== Akkermansia muciniphila Phosphoribosylaminoimidazole-succinocarboxamide synthase (purC) [B2UP00] ==

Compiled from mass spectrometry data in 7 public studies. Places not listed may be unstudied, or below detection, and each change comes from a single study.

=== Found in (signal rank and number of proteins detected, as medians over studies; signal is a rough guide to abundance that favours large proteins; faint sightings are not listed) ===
• cultured cells	rank 120 of 1300 (5 studies, 74 to 180)
• feces (Mus musculus with Bacteroides caecimuris with Akkermansia muciniphila)	rank 1100 of 3900 (1 study)

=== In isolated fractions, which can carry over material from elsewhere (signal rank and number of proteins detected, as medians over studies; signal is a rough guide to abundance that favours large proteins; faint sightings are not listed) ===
• cultured cells, extracellular vesicles	rank 43 of 1200 (1 study)
• cultured cells, EV-free supernatant	rank 110 of 1000 (1 study)

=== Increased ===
• feces of gnotobiotic mice colonized with Bacteroides caecimuris | added Akkermansia muciniphila vs Bacteroides caecimuris alone, in control mice | quantified only in wild type, +Akkermansia (n=6)
• feces of gnotobiotic mice colonized with Bacteroides caecimuris | added Akkermansia muciniphila vs Bacteroides caecimuris alone, in Hsp60-deleted mice | quantified only in Hsp60 deletion, +Akkermansia (n=6)